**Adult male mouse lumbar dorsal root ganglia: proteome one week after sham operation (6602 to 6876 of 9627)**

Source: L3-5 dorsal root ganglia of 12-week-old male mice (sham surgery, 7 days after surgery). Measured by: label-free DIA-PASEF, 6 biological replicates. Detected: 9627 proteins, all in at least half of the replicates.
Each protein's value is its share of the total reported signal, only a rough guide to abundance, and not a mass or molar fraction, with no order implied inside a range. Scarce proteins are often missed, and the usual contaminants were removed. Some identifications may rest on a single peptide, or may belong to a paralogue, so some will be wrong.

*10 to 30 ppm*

| Gene | Protein id |
| --- | --- |
| Aar2 | Q9D2V5 |
| Abhd17a | Q99JW1 |
| Actl6b | Q99MR0 |
| Actmap | J3QPC3 |
| Adap2 | Q8R2V5 |
| Adcy9 | P51830 |
| Agtpbp1 | Q641K1 |
| Ahr | Ahr |
| Aldh1a3 | Q9JHW9 |
| Alg11 | Q3TZM9 |
| Alkbh6 | Q8K2U2 |
| Als2 | Q920R0 |
| Ambra1 | A2AH22 |
| Ankzf1 | Q80UU1 |
| Apc2 | Q9Z1K7 |
| Arhgef25 | Q9CWR0 |
| Arhgef28 | P97433 |
| Atf7 | Q8R0S1 |
| B3galt6 | Q91Z92 |
| Bbs1 | Q3V3N7 |
| Bclaf3 | A2AG58 |
| Borcs8 | Q9D6Y4 |
| Brd4 | Q9ESU6 |
| Btbd10 | Q80X66 |
| Btbd8 | D3YUB6 |
| Btrc/Fbxw11 | Q3ULA2 |
| Bysl | O54825 |
| Cacna1a | P97445 |
| Cacnb4 | Q8R0S4 |
| Calcrl | Q9R1W5 |
| Camkk2 | Q8C078 |
| Caprin2 | Q05A80 |
| Casc3 | Q8K3W3 |
| Casp7 | P97864 |
| Casq1 | O09165 |
| Ccdc102a | Q3TMW1 |
| Ccdc167 | Q9D162 |
| Cdc123 | Q8CII2 |
| Cdc42ep2 | Q8JZX9 |
| Cdk12 | Q14AX6 |
| Cdnf | Q8CC36 |
| Cenpe | Q6RT24 |
| Cep164 | Q5DU05 |
| Cep41 | Q99NF3 |
| Chchd7 | Q8K2Q5 |
| Clcn5 | Q9WVD4 |
| Clk3 | O35492 |
| Coa6 | Q8BGD8 |
| Copz2 | Q9JHH9 |
| Cpb2 | Q9JHH6 |
| Crybb1 | Q9WVJ5 |
| Cwc22 | Q8C5N3 |
| Cwf19l1 | Q8CI33 |
| Cystm1 | Q8K353 |
| Cyth4 | Q80YW0 |
| D6Wsu163e | D6Wsu163e |
| Daglb | Q91WC9 |
| Dcp1a | Q91YD3 |
| Ddx56 | Q9D0R4 |
| Dkk3 | Q9QUN9 |
| Dnajc19 | Q9CQV7 |
| Dnal1 | Q05A62 |
| Dnlz | Q9D113 |
| Dok1 | P97465 |
| Dph6 | Q9CQ28 |
| Dtnb | O70585 |
| Dusp28 | Q8BTR5 |
| Dzip3 | Q7TPV2 |
| Ecd | Q9CS74 |
| Eif2ak4 | Q9QZ05 |
| Entpd6 | Q3U0P5 |
| Ep400 | Q8CHI8 |
| Ephb2 | P54763 |
| Ercc1 | P07903 |
| Ercc3 | P49135 |
| Fam107b | Q3TGF2 |
| Fbp1 | Q9QXD6 |
| Fbxo38 | Q8BMI0 |
| Fem1b | Q9Z2G0 |
| Filip1l | Q6P6L0 |
| Flrt3 | Q8BGT1 |
| Frmd6 | Q8C0V9 |
| Frrs1l | B1AXV0 |
| Fxyd6 | Q9D164 |
| Fzd7 | Q61090 |
| Gas2l3 | Q3UWW6 |
| Gas6 | Q61592 |
| GaskbB | GaskbB |
| Ggh | Q9Z0L8 |
| Gon7 | P0C8B4 |
| Gpn1 | Q8VCE2 |
| Gpx8 | Q9D7B7 |
| Grid2ip | Q0QWG9 |
| Gstm4 | Q8R5I6 |
| Gtf2e1 | Q9D0D5 |
| Gtpbp8 | Q9CY28 |
| H2-DMa | P28078 |
| Hps6 | Q8BLY7 |
| Hs6st2 | Q80UW0 |
| Hspbap1 | Q8BK58 |
| Idua | P48441 |
| Ifih1 | Q8R5F7 |
| Ighmbp2 | P40694 |
| Ints5 | Q8CHT3 |
| Isl1/Isl2 | P61372 |
| Itm2a | Q61500 |
| Jph4 | Q80WT0 |
| Jpt2 | Q6PGH2 |
| Kazn | Q69ZS8 |
| Kctd9 | Q80UN1 |
| Khdrbs2 | Q9WU01 |
| Lgi4 | Q8K1S1 |
| Lims2 | Q91XD2 |
| Lox | P28301 |
| Loxl1 | P97873 |
| Lrrc20 | Q8CI70 |
| Lyst | P97412 |
| Mast4 | Q811L6 |
| Mau2 | Q9D2X5 |
| Max | P28574 |
| Mcfd2 | Q8K5B2 |
| Mcm5 | P49718 |
| Med30 | Q9CQI9 |
| Megf9 | Q8BH27 |
| Mertk | Q60805 |
| Mettl14 | Q3UIK4 |
| Mfsd11 | Q8BJ51 |
| Mgat5 | Q8R4G6 |
| Mmp2 | P33434 |
| Mmtag2 | Q99LX5 |
| Morf4l2 | Q9R0Q4 |
| Msi1 | Q61474 |
| Mtrf1l | Q8BJU9 |
| Mtrfr | Q80VP5 |
| Myd88 | P22366 |
| Myl6b | Q8CI43 |
| Nacc2 | Q9DCM7 |
| Ncoa1 | P70365 |
| Nfatc3 | P97305 |
| Nipal3 | Q8BGN5 |
| Nle1 | Q8VEJ4 |
| Nlgn3 | Q8BYM5 |
| Nmd3 | Q99L48 |
| Nod1 | Q8BHB0 |
| Nol7 | Q9D7Z3 |
| Npc1l1 | Q6T3U4 |
| Nrde2 | Q80XC6 |
| Nrip3 | Q9JJR9 |
| Nsun6 | Q7TS68 |
| Ntng2 | Q8R4F1 |
| Obscn | A2AAJ9 |
| Ormdl3 | Q9CPZ6 |
| Oxnad1 | Q8VE38 |
| Pank2/Pank3 | Q7M753 |
| Parp14 | Q2EMV9 |
| Pcdhga4 | Q91XY4 |
| Pde5a | Q8CG03 |
| Pdlim3 | O70209 |
| Pecr | Q99MZ7 |
| Phc2 | Q9QWH1 |
| Pigb | Q9JJQ0 |
| Plat | P11214 |
| Plbd1 | Q8VCI0 |
| Plekhg3 | Q4VAC9 |
| Plxdc1 | Q91ZV7 |
| Plxna3 | P70208 |
| Pomgnt1 | Q91X88 |
| Pop7 | Q9DCH2 |
| Ppm1j | Q149T7 |
| Prmt8 | Q6PAK3 |
| Prpf40b | Q80W14 |
| Ptcd1 | Q8C2E4 |
| Ptk2b | Q9QVP9 |
| Qtrt1 | Q9JMA2 |
| Rab3il1 | Q8VDV3 |
| Rab3ip | Q68EF0 |
| Rbpj | P31266 |
| Rmnd5a | Q80YQ8 |
| Rnf121 | Q8R1Z9 |
| Rpf1 | Q7TND5 |
| Rps6kc1 | Q8BLK9 |
| Rrp9 | Q91WM3 |
| Rundc1 | Q0VDN7 |
| Sap30l | Q5SQF8 |
| Sbno1 | Q689Z5 |
| Scara5 | Q8K299 |
| Scn8a | Q9WTU3 |
| Scyl3 | Q9DBQ7 |
| Sdhaf1 | Q3U276 |
| Selenon | D3Z2R5 |
| Senp7 | Q8BUH8 |
| Sfrp1 | Q8C4U3 |
| Sfrp4 | Q9Z1N6 |
| Sfswap | Q3USH5 |
| Sh3bgr | Q9WUZ7 |
| Shprh | Q7TPQ3 |
| Sirt3 | Q8R104 |
| Skp2 | Q9Z0Z3 |
| Slc25a15 | Q9WVD5 |
| Slc25a29 | Q8BL03 |
| Slc30a6 | Q8BJM5 |
| Slc36a2 | Q8BHK3 |
| Slc38a10 | Q5I012 |
| Slc39a11 | Q8BWY7 |
| Slc4a10/Slc4a7/Slc4a8 | Q5DTL9 |
| Slc6a20b | O88575 |
| Slc7a6os | Q7TPE5 |
| Smarcd3 | Q6P9Z1 |
| Smco3 | Q8BQM7 |
| Smg6 | P61406 |
| Snx29 | Q9D3S3 |
| Soga1 | Soga1 |
| Sos2 | Q02384 |
| Spg11 | Q3UHA3 |
| Srr | Q9QZX7 |
| Ssx2ip | Q8VC66 |
| Steep1 | Q8VDP2 |
| Stk11 | Q9WTK7 |
| Svep1 | A2AVA0 |
| Syk | P48025 |
| Syt5 | Q9R0N5 |
| Taok3 | Q8BYC6 |
| Tdg | P56581 |
| Thbs3/Thbs4 | Q05895 |
| Tifa | Q793I8 |
| Timm21 | Q8CCM6 |
| Tle3 | Q08122 |
| Tm2d2 | Q8R0I4 |
| Tm6sf1 | P58749 |
| Tmem132e | Q6IEE6 |
| Tmem147 | Q9CQG6 |
| Tmem176b | Q9R1Q6 |
| Tmem255a | Q8BHW5 |
| Tmem53 | Q9D0Z3 |
| Tmem62 | Q8BXJ9 |
| Tnfaip8 | Q921Z5 |
| Tnk2 | O54967 |
| Tp53rkb | Q99PW4 |
| Triap1 | Q9D8Z2 |
| Trim67 | Q505D9 |
| Trip6 | Q9Z1Y4 |
| Trmt10a | Q8C1Z8 |
| Trmt2a | Q8BNV1 |
| Trmt6 | Q8CE96 |
| Tsen34 | Q8BMZ5 |
| Tssc4 | Q9JHE7 |
| Tstd3 | Q9D0B5 |
| Ttc30a1 | Ttc30a1 |
| Ttll1 | Q91V51 |
| Tubgcp5 | Q8BKN5 |
| Tvp23b | Q9D8T4 |
| Txndc11 | Q8K2W3 |
| Txnip | Q8BG60 |
| Tyk2 | Q9R117 |
| Tyw1 | Q8BJM7 |
| Ubap1 | Q8BH48 |
| Ube2d3 | P61079 |
| Ube2l6 | Q9QZU9 |
| Unc119 | Q9Z2R6 |
| Unc50 | Q9CQ61 |
| Upf2 | A2AT37 |
| Usf2 | Q64705 |
| Usp30 | Q3UN04 |
| Vash1 | Q8C1W1 |
| Vhl | P40338 |
| Vps37b | Q8R0J7 |
| Wac | Q924H7 |
| Wdr4 | Q9EP82 |
| Wdr70 | Q3TWF6 |
| Yif1a | Q91XB7 |
| Zdhhc2 | P59267 |
| Zfp37 | P17141 |
| Zmiz1/Zmiz2 | Q6P1E1 |
| Zmym3 | Q9JLM4 |
| Znrf2 | Q71FD5 |